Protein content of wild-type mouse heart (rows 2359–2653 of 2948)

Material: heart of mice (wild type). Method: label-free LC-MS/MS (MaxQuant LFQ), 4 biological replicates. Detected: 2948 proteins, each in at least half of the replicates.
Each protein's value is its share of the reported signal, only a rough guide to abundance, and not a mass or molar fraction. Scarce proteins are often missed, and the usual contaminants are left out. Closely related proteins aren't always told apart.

| rank | gene | name | abundance (ppm) |
| --- | --- | --- | --- |
| 2359 | Rbfox2/Rbfox1 | RNA binding protein fox-1 homolog 2 | 2.7 |
| 2360 | Rnf114 | E3 ubiquitin-protein ligase RNF114 | 2.7 |
| 2361 | Colgalt1 | Procollagen galactosyltransferase 1 | 2.7 |
| 2362 | S100a8 | Protein S100-A8 | 2.7 |
| 2363 | Prepl | Prolyl endopeptidase-like | 2.7 |
| 2364 | Hsd17b12 | Very-long-chain 3-oxoacyl-CoA reductase | 2.7 |
| 2365 | Gnpda2 | Glucosamine-6-phosphate deaminase 2 | 2.7 |
| 2366 | Rab11fip5 | Rab11 family-interacting protein 5 | 2.7 |
| 2367 | Iigp1 | Interferon-inducible GTPase 1 | 2.7 |
| 2368 | Ppcs | Phosphopantothenate--cysteine ligase | 2.7 |
| 2369 | Pxmp2 | Peroxisomal membrane protein 2 | 2.7 |
| 2370 | Pm20d1 | N-fatty-acyl-amino acid synthase/hydrolase PM20D1 | 2.7 |
| 2371 | Ighv1-72/Ighv1-62-3 | Ig heavy chain V region 1-72 | 2.6 |
| 2372 | Tmem160 | Transmembrane protein 160 | 2.6 |
| 2373 | Igf2r | Cation-independent mannose-6-phosphate receptor | 2.6 |
| 2374 | Ogdhl | 2-oxoglutarate dehydrogenase-like, mitochondrial | 2.6 |
| 2375 | Tnpo3 | Transportin-3 | 2.6 |
| 2376 | Ppp2r5c | Serine/threonine-protein phosphatase 2A 56 kDa regulatory subunit gamma isoform | 2.6 |
| 2377 | Chtop | Chromatin target of PRMT1 protein | 2.6 |
| 2378 | Igkv1-133 | Immunoglobulin kappa variable 1-133 | 2.6 |
| 2379 | Igkv12-41 | Immunoglobulin kappa chain variable 12-41 | 2.6 |
| 2380 | Atp2b1 | Plasma membrane calcium-transporting ATPase 1 | 2.6 |
| 2381 | Aldh1l1 | Cytosolic 10-formyltetrahydrofolate dehydrogenase | 2.6 |
| 2382 | Adprs | ADP-ribosylhydrolase ARH3 | 2.6 |
| 2383 | Dnajc13 | DnaJ heat shock protein family (Hsp40) member C13 | 2.6 |
| 2384 | Atp6v1g1 | V-type proton ATPase subunit G 1 | 2.6 |
| 2385 | Scamp3 | Secretory carrier-associated membrane protein 3 | 2.6 |
| 2386 | Pi4ka | Phosphatidylinositol 4-kinase alpha | 2.6 |
| 2387 | Ppic | Peptidyl-prolyl cis-trans isomerase C | 2.6 |
| 2388 | Map2k6 | Dual specificity mitogen-activated protein kinase kinase 6 | 2.6 |
| 2389 | Srrm1 | Serine/arginine repetitive matrix protein 1 | 2.6 |
| 2390 | Cirbp | Cold-inducible RNA-binding protein | 2.6 |
| 2391 | Mrpl2 | Large ribosomal subunit protein uL2m | 2.6 |
| 2392 | Stx7 | Syntaxin-7 | 2.5 |
| 2393 | Faf1 | FAS-associated factor 1 | 2.5 |
| 2394 | Prkg1 | cGMP-dependent protein kinase 1 | 2.5 |
| 2395 | Clasp1 | CLIP-associating protein 1 | 2.5 |
| 2396 | Scly | Selenocysteine lyase | 2.5 |
| 2397 | Snrpa | U1 small nuclear ribonucleoprotein A | 2.5 |
| 2398 | Pde1c | Dual specificity calcium/calmodulin-dependent 3',5'-cyclic nucleotide phosphodiesterase 1C | 2.5 |
| 2399 | Epm2aip1 | EPM2A-interacting protein 1 | 2.5 |
| 2400 | Mul1 | Mitochondrial ubiquitin ligase activator of NFKB 1 | 2.5 |
| 2401 | Gatc | Glutamyl-tRNA(Gln) amidotransferase subunit C, mitochondrial | 2.5 |
| 2402 | Hmgn5 | High mobility group nucleosome-binding domain-containing protein 5 | 2.5 |
| 2403 | Lrrc47 | Leucine-rich repeat-containing protein 47 | 2.5 |
| 2404 | Map4k4 | Mitogen-activated protein kinase kinase kinase kinase 4 | 2.5 |
| 2405 | Dynll1 | Dynein light chain 1, cytoplasmic | 2.5 |
| 2406 | Saa4 | Serum amyloid A-4 protein | 2.5 |
| 2407 | Mterf2 | Transcription termination factor 2, mitochondrial | 2.5 |
| 2408 | Itga1 | Integrin alpha-1 | 2.4 |
| 2409 | Nrbp1 | Nuclear receptor-binding protein | 2.4 |
| 2410 | Twf1 | Twinfilin-1 | 2.4 |
| 2411 | Stk24/Stk25/Stk26 | Serine/threonine-protein kinase 24 | 2.4 |
| 2412 | Selenot | Thioredoxin reductase-like selenoprotein T | 2.4 |
| 2413 | Pgrmc2 | Membrane-associated progesterone receptor component 2 | 2.4 |
| 2414 | Dynlt3 | Dynein light chain Tctex-type 3 | 2.4 |
| 2415 | C7 | Complement component C7 | 2.4 |
| 2416 | Pdap1 | 28 kDa heat- and acid-stable phosphoprotein | 2.4 |
| 2417 | Ranbp3 | Ran-binding protein 3 | 2.4 |
| 2418 | Rap1b | Ras-related protein Rap-1b | 2.4 |
| 2419 | Tefm | Transcription elongation factor, mitochondrial | 2.4 |
| 2420 | Arfip1 | Arfaptin-1 | 2.4 |
| 2421 | Klhl40 | Kelch-like protein 40 | 2.4 |
| 2422 | Atl3 | Atlastin-3 | 2.4 |
| 2423 | Mrpl18 | Large ribosomal subunit protein uL18m | 2.4 |
| 2424 | Uqcc1 | Ubiquinol-cytochrome c reductase complex assembly factor 1 | 2.4 |
| 2425 | Fastkd2 | FAST kinase domain-containing protein 2, mitochondrial | 2.4 |
| 2426 | Sdcbp | Syntenin-1 | 2.4 |
| 2427 | Smyd2 | N-lysine methyltransferase SMYD2 | 2.4 |
| 2428 | Dpp9 | Dipeptidyl peptidase 9 | 2.4 |
| 2429 | Grcc10 | Protein C10 | 2.4 |
| 2430 | Asl | Argininosuccinate lyase | 2.3 |
| 2431 | Nolc1 | Nucleolar and coiled-body phosphoprotein 1 | 2.3 |
| 2432 | Rap2c | Ras-related protein Rap-2c | 2.3 |
| 2433 | Puf60 | Poly(U)-binding-splicing factor PUF60 | 2.3 |
| 2434 | Fdps | Farnesyl pyrophosphate synthase | 2.3 |
| 2435 | Cdk5 | Cyclin-dependent kinase 5 | 2.3 |
| 2436 | Papln | Papilin | 2.3 |
| 2437 | Eif5b | Eukaryotic translation initiation factor 5B | 2.3 |
| 2438 | Hook3 | Protein Hook homolog 3 | 2.3 |
| 2439 | Mrps17 | Small ribosomal subunit protein uS17m | 2.3 |
| 2440 | P01843 | Ig lambda-1 chain C region | 2.3 |
| 2441 | Mrps11 | Small ribosomal subunit protein uS11m | 2.3 |
| 2442 | Man2c1 | Alpha-mannosidase 2C1 | 2.3 |
| 2443 | Stx4 | Syntaxin-4 | 2.3 |
| 2444 | Hal | Histidine ammonia-lyase | 2.3 |
| 2445 | Nudt12 | NAD-capped RNA hydrolase NUDT12 | 2.3 |
| 2446 | Nipsnap3b | Protein NipSnap homolog 3B | 2.3 |
| 2447 | Pfdn4 | Prefoldin subunit 4 | 2.3 |
| 2448 | Hspa2 | Heat shock-related 70 kDa protein 2 | 2.3 |
| 2449 | Spcs2 | Signal peptidase complex subunit 2 | 2.3 |
| 2450 | Tm9sf2 | Transmembrane 9 superfamily member 2 | 2.3 |
| 2451 | Dnajb6 | DnaJ homolog subfamily B member 6 | 2.3 |
| 2452 | Lsm4 | U6 snRNA-associated Sm-like protein LSm4 | 2.3 |
| 2453 | Dcun1d1 | DCN1-like protein 1 | 2.3 |
| 2454 | Enah | Protein enabled homolog | 2.3 |
| 2455 | Pcyt1a | Choline-phosphate cytidylyltransferase A | 2.2 |
| 2456 | Gnaq | Guanine nucleotide-binding protein G(q) subunit alpha | 2.2 |
| 2457 | Ighv5-12 | Ig heavy chain V region 5-84 | 2.2 |
| 2458 | Cyth1 | Cytohesin-1 | 2.2 |
| 2459 | Ube2g1 | Ubiquitin-conjugating enzyme E2 G1 | 2.2 |
| 2460 | Pgam5 | Serine/threonine-protein phosphatase PGAM5, mitochondrial | 2.2 |
| 2461 | Mrpl55 | Large ribosomal subunit protein mL55 | 2.2 |
| 2462 | Selenof | Selenoprotein F | 2.2 |
| 2463 | Eif1ax/Eif1a | Eukaryotic translation initiation factor 1A, X-chromosomal | 2.2 |
| 2464 | Tppp | Tubulin polymerization-promoting protein | 2.2 |
| 2465 | F12 | Coagulation factor XII | 2.2 |
| 2466 | Mtor | Serine/threonine-protein kinase mTOR | 2.2 |
| 2467 | Atp6v0d1 | V-type proton ATPase subunit d 1 | 2.2 |
| 2468 | Ppp2r5e | Serine/threonine-protein phosphatase 2A 56 kDa regulatory subunit epsilon isoform | 2.2 |
| 2469 | Hars2 | Histidine--tRNA ligase, mitochondrial | 2.2 |
| 2470 | Myg1 | MYG1 exonuclease | 2.2 |
| 2471 | Urod | Uroporphyrinogen decarboxylase | 2.1 |
| 2472 | Cnot1 | CCR4-NOT transcription complex subunit 1 | 2.1 |
| 2473 | Fkbp5 | Peptidyl-prolyl cis-trans isomerase FKBP5 | 2.1 |
| 2474 | U2af2 | Splicing factor U2AF 65 kDa subunit | 2.1 |
| 2475 | Stat1 | Signal transducer and activator of transcription 1 | 2.1 |
| 2476 | Eif2b2 | Translation initiation factor eIF2B subunit beta | 2.1 |
| 2477 | Nisch | Nischarin | 2.1 |
| 2478 | Erlin2 | Erlin-2 | 2.1 |
| 2479 | Arpin | Arpin | 2.1 |
| 2480 | Pithd1 | PITH domain-containing protein 1 | 2.1 |
| 2481 | Get4 | Golgi to ER traffic protein 4 homolog | 2.1 |
| 2482 | Hexb | Beta-hexosaminidase subunit beta | 2.1 |
| 2483 | Atl2 | Atlastin-2 | 2.1 |
| 2484 | Ubqln2 | Ubiquilin-2 | 2.1 |
| 2485 | Tmed1 | Transmembrane emp24 domain-containing protein 1 | 2.1 |
| 2486 | Abcc1 | Multidrug resistance-associated protein 1 | 2.1 |
| 2487 | Dync1li2 | Cytoplasmic dynein 1 light intermediate chain 2 | 2 |
| 2488 | Aldh16a1 | Aldehyde dehydrogenase family 16 member A1 | 2 |
| 2489 | Stt3a | Dolichyl-diphosphooligosaccharide--protein glycosyltransferase subunit STT3A | 2 |
| 2490 | Hsd11b1 | 11-beta-hydroxysteroid dehydrogenase 1 | 2 |
| 2491 | Ints3 | Integrator complex subunit 3 | 2 |
| 2492 | Ero1a | ERO1-like protein alpha | 2 |
| 2493 | Dnaja1 | DnaJ homolog subfamily A member 1 | 2 |
| 2494 | Parl | Presenilin-associated rhomboid-like protein, mitochondrial | 2 |
| 2495 | Parp1 | Poly [ADP-ribose] polymerase 1 | 2 |
| 2496 | Inmt | Indolethylamine N-methyltransferase | 2 |
| 2497 | Xirp2 | Xin actin-binding repeat-containing protein 2 | 2 |
| 2498 | Iglc2/Iglc3 | Ig lambda-2 chain C region | 2 |
| 2499 | Pafah1b3 | Platelet-activating factor acetylhydrolase IB subunit alpha1 | 2 |
| 2500 | Gsk3a | Glycogen synthase kinase-3 alpha | 2 |
| 2501 | Slc4a3 | Anion exchange protein 3 | 2 |
| 2502 | Dcaf8 | DDB1- and CUL4-associated factor 8 | 2 |
| 2503 | Pde6d | Retinal rod rhodopsin-sensitive cGMP 3',5'-cyclic phosphodiesterase subunit delta | 2 |
| 2504 | Lsm7 | U6 snRNA-associated Sm-like protein LSm7 | 2 |
| 2505 | Gpihbp1 | Glycosylphosphatidylinositol-anchored high density lipoprotein-binding protein 1 | 2 |
| 2506 | Ubxn4 | UBX domain-containing protein 4 | 2 |
| 2507 | Acly | ATP-citrate synthase | 2 |
| 2508 | Prkab1 | 5'-AMP-activated protein kinase subunit beta-1 | 2 |
| 2509 | Psmg1 | Proteasome assembly chaperone 1 | 2 |
| 2510 | Eif4ebp1 | Eukaryotic translation initiation factor 4E-binding protein 1 | 2 |
| 2511 | Abcf3 | ATP-binding cassette sub-family F member 3 | 1.9 |
| 2512 | Impdh2 | Inosine-5'-monophosphate dehydrogenase 2 | 1.9 |
| 2513 | Ubqln4 | Ubiquilin-4 | 1.9 |
| 2514 | Top2b | DNA topoisomerase 2-beta | 1.9 |
| 2515 | Smpd1 | Sphingomyelin phosphodiesterase | 1.9 |
| 2516 | Lpgat1 | Acyl-CoA:lysophosphatidylglycerol acyltransferase 1 | 1.9 |
| 2517 | Galk1 | Galactokinase | 1.9 |
| 2518 | Snap29 | Synaptosomal-associated protein 29 | 1.9 |
| 2519 | Tm9sf3 | Transmembrane 9 superfamily member 3 | 1.9 |
| 2520 | Mrpl33 | Large ribosomal subunit protein bL33m | 1.9 |
| 2521 | Yif1a | Protein YIF1A | 1.9 |
| 2522 | Mrps10 | Small ribosomal subunit protein uS10m | 1.9 |
| 2523 | Psmb8 | Proteasome subunit beta type-8 | 1.9 |
| 2524 | Plxnb2 | Plexin-B2 | 1.9 |
| 2525 | Syap1 | Synapse-associated protein 1 | 1.9 |
| 2526 | Rngtt | mRNA-capping enzyme | 1.9 |
| 2527 | Mapre3 | Microtubule-associated protein RP/EB family member 3 | 1.9 |
| 2528 | Entpd2 | Ectonucleoside triphosphate diphosphohydrolase 2 | 1.9 |
| 2529 | Srsf10 | Serine/arginine-rich splicing factor 10 | 1.9 |
| 2530 | Ppp2r5d | Serine/threonine-protein phosphatase 2A 56 kDa regulatory subunit | 1.9 |
| 2531 | Cpa3 | Mast cell carboxypeptidase A | 1.8 |
| 2532 | Cyfip1/Cyfip2 | Cytoplasmic FMR1-interacting protein 1 | 1.8 |
| 2533 | Srp72 | Signal recognition particle subunit SRP72 | 1.8 |
| 2534 | Raly | RNA-binding protein Raly | 1.8 |
| 2535 | Stk38 | Serine/threonine-protein kinase 38 | 1.8 |
| 2536 | Uqcc3 | Ubiquinol-cytochrome-c reductase complex assembly factor 3 | 1.8 |
| 2537 | Kctd12 | BTB/POZ domain-containing protein KCTD12 | 1.8 |
| 2538 | Mmgt1 | ER membrane protein complex subunit 5 | 1.8 |
| 2539 | Pfkfb2 | 6-phosphofructo-2-kinase/fructose-2,6-bisphosphatase 2 | 1.8 |
| 2540 | Trabd | TraB domain-containing protein | 1.8 |
| 2541 | Aspscr1 | Tether containing UBX domain for GLUT4 | 1.8 |
| 2542 | Tial1 | Nucleolysin TIAR | 1.8 |
| 2543 | Nudt21 | Cleavage and polyadenylation specificity factor subunit 5 | 1.8 |
| 2544 | Pon3 | Serum paraoxonase/lactonase 3 | 1.8 |
| 2545 | Rbm14 | RNA-binding protein 14 | 1.8 |
| 2546 | Ppcdc | Phosphopantothenoylcysteine decarboxylase | 1.8 |
| 2547 | Niban2 | Protein Niban 2 | 1.8 |
| 2548 | Ddx39a | ATP-dependent RNA helicase DDX39A | 1.8 |
| 2549 | Arfgap1 | ADP-ribosylation factor GTPase-activating protein 1 | 1.8 |
| 2550 | Psme4 | Proteasome activator complex subunit 4 | 1.8 |
| 2551 | Copg2 | Coatomer subunit gamma-2 | 1.8 |
| 2552 | Slc25a10 | Mitochondrial dicarboxylate carrier | 1.8 |
| 2553 | Scpep1 | Retinoid-inducible serine carboxypeptidase | 1.8 |
| 2554 | Sf1 | Splicing factor 1 | 1.8 |
| 2555 | Smu1 | WD40 repeat-containing protein SMU1 | 1.8 |
| 2556 | Gclc | Glutamate--cysteine ligase catalytic subunit | 1.8 |
| 2557 | Bzw1 | eIF5-mimic protein 2 | 1.8 |
| 2558 | Cops9 | COP9 signalosome complex subunit 9 | 1.8 |
| 2559 | Oga | Protein O-GlcNAcase | 1.8 |
| 2560 | Igkv5-39 | Immunoglobulin kappa variable 5-39 | 1.8 |
| 2561 | Alas1 | 5-aminolevulinate synthase, non-specific, mitochondrial | 1.7 |
| 2562 | Mrpl20 | Large ribosomal subunit protein bL20m | 1.7 |
| 2563 | Fam98a | Protein FAM98A | 1.7 |
| 2564 | Rufy1 | RUN and FYVE domain-containing protein 1 | 1.7 |
| 2565 | Drg2 | Developmentally-regulated GTP-binding protein 2 | 1.7 |
| 2566 | Slc25a40 | Mitochondrial glutathione transporter SLC25A40 | 1.7 |
| 2567 | Sdsl | Serine dehydratase-like | 1.7 |
| 2568 | Ighv1-20 | Immunoglobulin heavy variable V1-20 | 1.7 |
| 2569 | Htatsf1 | 17S U2 SnRNP complex component HTATSF1 | 1.7 |
| 2570 | Tpr | Nucleoprotein TPR | 1.7 |
| 2571 | Preb | Guanine nucleotide-exchange factor SEC12 | 1.7 |
| 2572 | Apcs | Serum amyloid P-component | 1.7 |
| 2573 | Mrps18a | Large ribosomal subunit protein mL66 | 1.7 |
| 2574 | Prkaa1 | 5'-AMP-activated protein kinase catalytic subunit alpha-1 | 1.7 |
| 2575 | Hnrnpul2 | Heterogeneous nuclear ribonucleoprotein U-like protein 2 | 1.7 |
| 2576 | Eif2b4 | Translation initiation factor eIF2B subunit delta | 1.7 |
| 2577 | Stxbp1 | Syntaxin-binding protein 1 | 1.7 |
| 2578 | Plpp1 | Phospholipid phosphatase 1 | 1.7 |
| 2579 | Dlg1 | Disks large homolog 1 | 1.7 |
| 2580 | Plbd1 | Phospholipase B-like 1 | 1.7 |
| 2581 | Myl4 | Myosin light chain 4 | 1.7 |
| 2582 | Lsmem1 | Leucine-rich single-pass membrane protein 1 | 1.7 |
| 2583 | Fkbp7 | Peptidyl-prolyl cis-trans isomerase FKBP7 | 1.7 |
| 2584 | Pars2 | Probable proline--tRNA ligase, mitochondrial | 1.7 |
| 2585 | Pitpnb | Phosphatidylinositol transfer protein beta isoform | 1.7 |
| 2586 | Rab3gap2 | Rab3 GTPase-activating protein non-catalytic subunit | 1.7 |
| 2587 | Lsm12 | Protein LSM12 | 1.7 |
| 2588 | Epb42 | Protein 4.2 | 1.7 |
| 2589 | Trak1 | Trafficking kinesin-binding protein 1 | 1.6 |
| 2590 | Aasdhppt | L-aminoadipate-semialdehyde dehydrogenase-phosphopantetheinyl transferase | 1.6 |
| 2591 | Ucp3 | Putative mitochondrial transporter UCP3 | 1.6 |
| 2592 | Tmco1 | Calcium load-activated calcium channel | 1.6 |
| 2593 | Rnaset2b | Ribonuclease T2 | 1.6 |
| 2594 | Cdnf | Cerebral dopamine neurotrophic factor | 1.6 |
| 2595 | Smtn |  | 1.6 |
| 2596 | Sumo3 | Small ubiquitin-related modifier 3 | 1.6 |
| 2597 | Snrnp70 | U1 small nuclear ribonucleoprotein 70 kDa | 1.6 |
| 2598 | Wdsub1 | WD repeat, SAM and U-box domain-containing protein 1 | 1.6 |
| 2599 | Pals2 | Protein PALS2 | 1.6 |
| 2600 | Ewsr1 | RNA-binding protein EWS | 1.6 |
| 2601 | Rilpl1 | RILP-like protein 1 | 1.6 |
| 2602 | Txndc9 | Thioredoxin domain-containing protein 9 | 1.6 |
| 2603 | Prpf8 | Pre-mRNA-processing-splicing factor 8 | 1.6 |
| 2604 | Syk | Tyrosine-protein kinase SYK | 1.6 |
| 2605 | Aldoart1 | Fructose-bisphosphate aldolase | 1.6 |
| 2606 | Ppp1r3d | Protein phosphatase 1 regulatory subunit | 1.6 |
| 2607 | Derl1 | Derlin-1 | 1.5 |
| 2608 | Cd200 | OX-2 membrane glycoprotein | 1.5 |
| 2609 | Fam98b | Protein FAM98B | 1.5 |
| 2610 | Ehhadh | Peroxisomal bifunctional enzyme | 1.5 |
| 2611 | Cd9 | CD9 antigen | 1.5 |
| 2612 | Lsm2 | U6 snRNA-associated Sm-like protein LSm2 | 1.5 |
| 2613 | Mapk8ip3 | C-Jun-amino-terminal kinase-interacting protein 3 | 1.5 |
| 2614 | Dhrs7 | Dehydrogenase/reductase SDR family member 7 | 1.5 |
| 2615 | Hspa12a | Heat shock 70 kDa protein 12A | 1.5 |
| 2616 | Brcc3 | Lys-63-specific deubiquitinase BRCC36 | 1.5 |
| 2617 | Qsox1 | Sulfhydryl oxidase 1 | 1.5 |
| 2618 | Cdh5 | Cadherin-5 | 1.5 |
| 2619 | Ruvbl2 | RuvB-like 2 | 1.5 |
| 2620 | Il1rap | Interleukin-1 receptor accessory protein | 1.5 |
| 2621 | RO60 | RNA-binding protein Ro60 | 1.5 |
| 2622 | Ppp2cb | Serine/threonine-protein phosphatase 2A catalytic subunit beta isoform | 1.5 |
| 2623 | Vps45 | Vacuolar protein sorting-associated protein 45 | 1.5 |
| 2624 | Ptcd2 | Pentatricopeptide repeat-containing protein 2, mitochondrial | 1.5 |
| 2625 | Uqcc4 | Ubiquinol-cytochrome c reductase complex assembly factor 4 | 1.5 |
| 2626 | Ogfr | Opioid growth factor receptor | 1.5 |
| 2627 | Aars2 | Alanine--tRNA ligase, mitochondrial | 1.5 |
| 2628 | Vldlr | Very low-density lipoprotein receptor | 1.5 |
| 2629 | Alkbh7 | Alpha-ketoglutarate-dependent dioxygenase alkB homolog 7, mitochondrial | 1.5 |
| 2630 | Cryl1 | Lambda-crystallin homolog | 1.5 |
| 2631 | Sf3a3 | Splicing factor 3A subunit 3 | 1.5 |
| 2632 | Cryzl1 | Quinone oxidoreductase-like protein 1 | 1.5 |
| 2633 | H6pd | GDH/6PGL endoplasmic bifunctional protein | 1.5 |
| 2634 | Esam | Endothelial cell-selective adhesion molecule | 1.5 |
| 2635 | Usp7 | Ubiquitin carboxyl-terminal hydrolase 7 | 1.5 |
| 2636 | G6pdx | Glucose-6-phosphate 1-dehydrogenase X | 1.5 |
| 2637 | Paip1 | Polyadenylate-binding protein-interacting protein 1 | 1.5 |
| 2638 | Srm | Spermidine synthase | 1.5 |
| 2639 | Luc7l3 | Luc7-like protein 3 | 1.5 |
| 2640 | Akr1b8 | Aldose reductase-related protein 2 | 1.5 |
| 2641 | Rangap1 | Ran GTPase-activating protein 1 | 1.4 |
| 2642 | Dab2 | Disabled homolog 2 | 1.4 |
| 2643 | Txnl4a | Thioredoxin-like protein 4A | 1.4 |
| 2644 | Ppox | Protoporphyrinogen oxidase | 1.4 |
| 2645 | Ccdc22 | Coiled-coil domain-containing protein 22 | 1.4 |
| 2646 | Gstt3 | Glutathione S-transferase theta-3 | 1.4 |
| 2647 | Lgals3 | Galectin-3 | 1.4 |
| 2648 | Tspo | Translocator protein | 1.4 |
| 2649 | Acbd3 | Golgi resident protein GCP60 | 1.4 |
| 2650 | Gbp1 | Guanylate-binding protein 1 | 1.4 |
| 2651 | Prps2 | Ribose-phosphate pyrophosphokinase 2 | 1.4 |
| 2652 | Arf2 | ADP-ribosylation factor 2 | 1.4 |
| 2653 | Sub1 | Activated RNA polymerase II transcriptional coactivator p15 | 1.4 |